# NVIE_027300 (Uncharacterized protein) in Nitrososphaera viennensis [A0A060HVE3]

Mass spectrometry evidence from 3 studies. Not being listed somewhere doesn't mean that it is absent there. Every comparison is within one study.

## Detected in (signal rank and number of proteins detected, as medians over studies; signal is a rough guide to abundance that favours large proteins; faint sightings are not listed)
• cultured cells  #76 of 1100 (2 studies, 55 to 98)

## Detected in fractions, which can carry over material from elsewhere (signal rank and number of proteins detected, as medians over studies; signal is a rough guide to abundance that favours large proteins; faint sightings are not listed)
• cultured cells, acid-extracted chromatin proteins  #7 of 97 (1 study)

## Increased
• 0.1 mM vs 2 mM inorganic carbon, with catalase, in Nitrososphaera viennensis strain EN76 cultures: 1.5× (n=9)